**Protein inventory of human colorectal cancer cells grown in unconditioned medium [1-223 of 4254]**

Human colorectal cancer cells were grown in ordinary, unconditioned culture medium and their whole-cell proteins were measured by label-free data-independent mass spectrometry. These cells serve as the untreated reference in a study of how medium conditioned by hematopoietic stem cells affects colorectal cancer cell mitochondria.

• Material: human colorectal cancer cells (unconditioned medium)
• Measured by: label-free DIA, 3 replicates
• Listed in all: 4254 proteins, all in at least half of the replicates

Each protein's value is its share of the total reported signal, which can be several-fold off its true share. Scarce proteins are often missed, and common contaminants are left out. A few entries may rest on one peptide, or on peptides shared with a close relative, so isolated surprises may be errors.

1. H2BC12/H2BC5/H2BC4/…, Histone H2B type 1-K	5.5%
2. B2R5B6, Histone H2A	2.9%
3. ACT, Actin-like protein	2.5%
4. HSP90AB1, Heat shock protein HSP 90-beta	2%
5. HIST1H4H, Histone H4	2%
6. GAPDH, Glyceraldehyde-3-phosphate dehydrogenase	1.9%
7. HSP90AA2P, Heat shock protein HSP 90-alpha A2	1.7%
8. B4DNE0, cDNA FLJ52573, highly similar to Elongation factor 1-alpha 1	1.2%
9. ACTB, Actin, cytoplasmic 1	0.98%
10. S100A6, Protein S100-A6	0.94%
11. H1-2, Histone H1.2	0.85%
12. LDHB, L-lactate dehydrogenase B chain	0.83%
13. KRT8, Keratin, type II cytoskeletal 8	0.8%
14. ENO1, Alpha-enolase	0.7%
15. HSP90AB4P, Putative heat shock protein HSP 90-beta 4	0.68%
16. PKM, Pyruvate kinase	0.67%
17. H2AC11/H2AC20/H2AC18/…, Histone H2A type 1	0.65%
18. HSPA8, Heat shock cognate 71 kDa protein	0.63%
19. TUBA1B, Tubulin alpha-1B chain	0.61%
20. TMSB10, Thymosin beta-10	0.57%
21. PKM2, Pyruvate kinase	0.56%
22. H3C1/H3-4/H3C15, Histone H3.1	0.56%
23. KRT7, Keratin, type II cytoskeletal 7	0.52%
24. KRT18, Keratin, type I cytoskeletal 18	0.52%
25. B4DI39, cDNA FLJ54328, highly similar to Heat shock 70 kDa protein 1	0.52%
26. B2R4P2, Peroxiredoxin-1	0.51%
27. PTMA, Prothymosin alpha	0.5%
28. UbC, Ubiquitin C	0.49%
29. KRT19, Keratin, type I cytoskeletal 19	0.49%
30. HSP90AA1, Heat shock protein HSP 90-alpha	0.48%
31. YWHAH, 14-3-3 protein eta	0.48%
32. Q8IWP6, Tubulin beta chain	0.45%
33. ANXA2, Annexin A2	0.45%
34. YWHAZ, 14-3-3 protein zeta/delta	0.43%
35. HSPD1, 60 kDa heat shock protein, mitochondrial	0.42%
36. Q9NX34, Nucleophosmin	0.4%
37. PPIA, Peptidyl-prolyl cis-trans isomerase A	0.39%
38. NPM1, Nucleophosmin	0.38%
39. TUBB, Tubulin beta chain	0.38%
40. PFN1, Profilin-1	0.37%
41. CFL1, Cofilin-1	0.36%
42. HSPE1, 10 kDa heat shock protein, mitochondrial	0.36%
43. ALDOA, Fructose-bisphosphate aldolase A	0.35%
44. NME2, Nucleoside diphosphate kinase B	0.34%
45. HSPA5, Endoplasmic reticulum chaperone BiP	0.32%
46. MIF, Macrophage migration inhibitory factor	0.32%
47. ATIC, Bifunctional purine biosynthesis protein ATIC	0.31%
48. TPI1, Triosephosphate isomerase	0.3%
49. A0A384NL58, Heterogeneous nuclear ribonucleoproteins A2/B1	0.3%
50. HNRNPC, Heterogeneous nuclear ribonucleoprotein C	0.29%
51. RAN, GTP-binding nuclear protein Ran	0.29%
52. LDHA, L-lactate dehydrogenase A chain	0.29%
53. ACTBL2, Beta-actin-like protein 2	0.28%
54. EEF2, Elongation factor 2	0.27%
55. ATP5F1A, ATP synthase F(1) complex subunit alpha, mitochondrial	0.26%
56. RPLP2, Large ribosomal subunit protein P2	0.26%
57. LGALS1, Galectin-1	0.25%
58. H1-4, Histone H1.4	0.24%
59. TXN, Thioredoxin	0.22%
60. EZR, Ezrin	0.22%
61. SRP72, Signal recognition particle subunit SRP72	0.21%
62. NCL, Nucleolin	0.21%
63. H2AZ2, Histone H2A.V	0.21%
64. RPL27A, Large ribosomal subunit protein uL15	0.2%
65. GSTP1, Glutathione S-transferase P	0.2%
66. RPS25, Small ribosomal subunit protein eS25	0.19%
67. RPSA, Small ribosomal subunit protein uS2	0.19%
68. ANXA1, Annexin A1	0.19%
69. HSP90B1, Endoplasmin	0.18%
70. ATP5F1B, ATP synthase F(1) complex subunit beta, mitochondrial	0.18%
71. XPNPEP3, Xaa-Pro aminopeptidase 3	0.18%
72. HSPB1, Heat shock protein family B (small) member 1	0.17%
73. LMNA, Prelamin-A/C	0.17%
74. HNRNPD, Heterogeneous nuclear ribonucleoprotein D0	0.17%
75. RPL35, Large ribosomal subunit protein uL29	0.17%
76. SLC25A5, ADP/ATP translocase 2	0.17%
77. RPL29, Large ribosomal subunit protein eL29	0.17%
78. SUMO2, Small ubiquitin-related modifier 2	0.17%
79. CALM1/CALM2/CALM3, Calmodulin-1	0.17%
80. RPL23A, Large ribosomal subunit protein uL23	0.16%
81. HNRNPA1, Heterogeneous nuclear ribonucleoprotein A1	0.16%
82. RPS18, Small ribosomal subunit protein uS13	0.16%
83. HNRNPA2B1, Heterogeneous nuclear ribonucleoproteins A2/B1	0.16%
84. RPS14, Small ribosomal subunit protein uS11	0.15%
85. FASN, Fatty acid synthase	0.15%
86. RPL7A, Large ribosomal subunit protein eL8	0.15%
87. HNRNPU, Heterogeneous nuclear ribonucleoprotein U	0.15%
88. HNRNPK, Heterogeneous nuclear ribonucleoprotein K	0.15%
89. RPL7, Large ribosomal subunit protein uL30	0.15%
90. TKT, Transketolase	0.15%
91. EEF1B2, Elongation factor 1-beta	0.15%
92. CPOX, Oxygen-dependent coproporphyrinogen-III oxidase, mitochondrial	0.15%
93. RPL11, Large ribosomal subunit protein uL5	0.15%
94. RPL13, Large ribosomal subunit protein eL13	0.15%
95. RPL4, Large ribosomal subunit protein uL4	0.14%
96. B2RE88, Solute carrier family 25 member 3	0.14%
97. B7Z4T3, cDNA FLJ51903, highly similar to Stress-70 protein, mitochondrial	0.14%
98. A8K7N0, Large ribosomal subunit protein eL14	0.14%
99. CCT8, T-complex protein 1 subunit theta	0.14%
100. ERH, Enhancer of rudimentary homolog	0.14%
101. RPL31, Large ribosomal subunit protein eL31	0.14%
102. HMGA1, High mobility group protein HMG-I/HMG-Y	0.14%
103. B4DHB3, Phosphoglycerate kinase	0.14%
104. RPL12, Large ribosomal subunit protein uL11	0.14%
105. RPLP0, Large ribosomal subunit protein uL10	0.14%
106. A0A4D5RAU4, Annexin	0.13%
107. YWHAQ, 14-3-3 protein theta	0.13%
108. A8K1M2, cDNA FLJ75174, highly similar to Homo sapiens calmodulin 1 (phosphorylase kinase, delta), mRNA	0.13%
109. RPS20, Small ribosomal subunit protein uS10	0.13%
110. PHB1, Prohibitin 1	0.13%
111. TES, Testin	0.13%
112. PCBP2, Poly(rC)-binding protein 2	0.13%
113. ARF4, ADP-ribosylation factor 4	0.13%
114. RPS6, Small ribosomal subunit protein eS6	0.12%
115. MT2A, Metallothionein-2	0.12%
116. EDARADD, phosphopyruvate hydratase	0.12%
117. RPS9, Small ribosomal subunit protein uS4	0.12%
118. CCT4, T-complex protein 1 subunit delta	0.12%
119. PGK1, Phosphoglycerate kinase 1	0.12%
120. MYL6, Myosin light polypeptide 6	0.12%
121. HSPA1A/HSPA1B, Heat shock 70 kDa protein 1A	0.12%
122. YWHAE, 14-3-3 protein epsilon	0.12%
123. RPL10A, Large ribosomal subunit protein uL1	0.12%
124. RPS3A, Small ribosomal subunit protein eS1	0.12%
125. RPL26, Large ribosomal subunit protein uL24	0.12%
126. PTGES3, Prostaglandin E synthase 3	0.12%
127. RPL24, Large ribosomal subunit protein eL24	0.12%
128. RPS3, Small ribosomal subunit protein uS3	0.12%
129. LMNB2, Lamin-B2	0.12%
130. ALDOC, Fructose-bisphosphate aldolase C	0.12%
131. MDH2, Malate dehydrogenase, mitochondrial	0.12%
132. SOD1, Superoxide dismutase [Cu-Zn]	0.12%
133. FABP5, Fatty acid-binding protein 5	0.12%
134. YBX1, Y-box-binding protein 1	0.12%
135. RPL18, Large ribosomal subunit protein eL18	0.11%
136. CCT3, T-complex protein 1 subunit gamma	0.11%
137. RPL15, Large ribosomal subunit protein eL15	0.11%
138. STIP1, Stress-induced-phosphoprotein 1	0.11%
139. PCBP1, Poly(rC)-binding protein 1	0.11%
140. RPS2, Small ribosomal subunit protein uS5	0.11%
141. PRDX6, Peroxiredoxin-6	0.11%
142. RPS19, Small ribosomal subunit protein eS19	0.11%
143. P4HB, Protein disulfide-isomerase	0.11%
144. CLEC2D, Alternative protein CLEC2D	0.11%
145. DDOST, Dolichyl-diphosphooligosaccharide--protein glycosyltransferase 48 kDa subunit	0.11%
146. RPS4X, Small ribosomal subunit protein eS4, X isoform	0.11%
147. PDIA3, Protein disulfide-isomerase A3	0.11%
148. TPM3, Tropomyosin alpha-3 chain	0.11%
149. PARK7, Parkinson disease protein 7	0.11%
150. RPL19, Large ribosomal subunit protein eL19	0.11%
151. RPL10, Large ribosomal subunit protein uL16	0.11%
152. EIF4A1, Eukaryotic initiation factor 4A-I	0.11%
153. RPL28, Large ribosomal subunit protein eL28	0.1%
154. RPS15A, Small ribosomal subunit protein uS8	0.1%
155. CLIC1, Chloride intracellular channel protein 1	0.1%
156. RPS26, Small ribosomal subunit protein eS26	0.1%
157. EIF3L, Eukaryotic translation initiation factor 3 subunit L	0.1%
158. HSPA9, Stress-70 protein, mitochondrial	0.1%
159. RPL8, Large ribosomal subunit protein uL2	0.1%
160. ANXA5, Annexin A5	0.1%
161. RPL27, Large ribosomal subunit protein eL27	0.1%
162. B4DVJ0, Glucose-6-phosphate isomerase	0.1%
163. PPIB, Peptidyl-prolyl cis-trans isomerase B	0.1%
164. HNRNPAB, Heterogeneous nuclear ribonucleoprotein A/B	0.1%
165. KIF5B, Kinesin-1 heavy chain	0.1%
166. PGAM1, Phosphoglycerate mutase 1	0.1%
167. RPL36, Large ribosomal subunit protein eL36	0.099%
168. ST13, Hsc70-interacting protein	0.099%
169. EEF1D, Elongation factor 1-delta	0.099%
170. RPS27, Small ribosomal subunit protein eS27	0.098%
171. PRDX5, Peroxiredoxin-5, mitochondrial	0.097%
172. RPL17, Large ribosomal subunit protein uL22	0.096%
173. PEBP1, Phosphatidylethanolamine-binding protein 1	0.096%
174. S100A11, Protein S100-A11	0.095%
175. RPS11, Small ribosomal subunit protein uS17	0.095%
176. RPS16, Small ribosomal subunit protein uS9	0.094%
177. STMN1, Stathmin	0.092%
178. IGF2BP3, Insulin-like growth factor 2 mRNA-binding protein 3	0.091%
179. RPS13, Small ribosomal subunit protein uS15	0.091%
180. B4DHC4, 14-3-3 protein gamma	0.09%
181. AHCY, Adenosylhomocysteinase	0.09%
182. DEFA1/DEFA3, Neutrophil defensin 1	0.088%
183. OK/KNS-cl.6, Ribosomal protein S2	0.088%
184. UBE2N, Ubiquitin-conjugating enzyme E2 N	0.087%
185. MDH1, Malate dehydrogenase, cytoplasmic	0.087%
186. RPS12, Small ribosomal subunit protein eS12	0.087%
187. NME1, Nucleoside diphosphate kinase A	0.087%
188. TCP1, T-complex protein 1 subunit alpha	0.087%
189. VDAC2, Non-selective voltage-gated ion channel VDAC2	0.086%
190. RPL18A, Large ribosomal subunit protein eL20	0.086%
191. RPS8, Small ribosomal subunit protein eS8	0.086%
192. FKBP1A, Peptidyl-prolyl cis-trans isomerase FKBP1A	0.086%
193. ADIRF, Adipogenesis regulatory factor	0.086%
194. S100A4, Protein S100-A4	0.086%
195. SET, Protein SET	0.085%
196. CCT7, T-complex protein 1 subunit eta	0.085%
197. PRDX3, Thioredoxin-dependent peroxide reductase, mitochondrial	0.085%
198. CCT2, T-complex protein 1 subunit beta	0.085%
199. Q71RH4, Elongation factor 1-delta	0.085%
200. H1-0, Histone H1.0	0.084%
201. ACTN4, Alpha-actinin-4	0.084%
202. RPL6, Large ribosomal subunit protein eL6	0.084%
203. B2RDN9, cDNA, FLJ96699, highly similar to Homo sapiens thyroid autoantigen 70kDa (Ku antigen) (G22P1), mRNA	0.083%
204. FSCN1, Fascin	0.083%
205. PRDX2, Peroxiredoxin-2	0.083%
206. SUB1, Activated RNA polymerase II transcriptional coactivator p15	0.083%
207. FAU, Ubiquitin-like FUBI-ribosomal protein eS30 fusion protein	0.082%
208. RAB8A, Ras-related protein Rab-8A	0.082%
209. MSN, Moesin	0.082%
210. FUS, RNA-binding protein FUS	0.081%
211. Q59GX9, Large ribosomal subunit protein uL18	0.081%
212. CS, Citrate synthase, mitochondrial	0.08%
213. RPL35A, Large ribosomal subunit protein eL33	0.08%
214. RPL36AL, Ribosomal protein eL42-like	0.08%
215. RPL23, Large ribosomal subunit protein uL14	0.08%
216. CAP1, Adenylyl cyclase-associated protein	0.08%
217. DKFZp686J06205, RAB15, member RAS oncogene family	0.08%
218. CCT6A, T-complex protein 1 subunit zeta	0.079%
219. DDX5, Probable ATP-dependent RNA helicase DDX5	0.079%
220. H3-7, Histone H3-7	0.079%
221. RPS7, Small ribosomal subunit protein eS7	0.079%
222. EEF1G, Elongation factor 1-gamma	0.078%
223. B3KS36, Large ribosomal subunit protein uL3	0.078%

The most abundant proteins are what a proliferating epithelial cancer line is expected to contain: histones, glycolytic enzymes (GAPDH, ENO1, PKM, ALDOA, TPI1), HSP90 and HSP70 chaperones, cytoskeletal actin and tubulin, and the simple-epithelium keratins KRT8, KRT18, KRT19 and KRT7. Several entries are unreviewed database records or pseudogene names (such as HSP90AA2P and HSP90AB4P) that most likely collect peptides shared with their canonical counterparts. Values are each protein's share of the total measured intensity, not absolute amounts.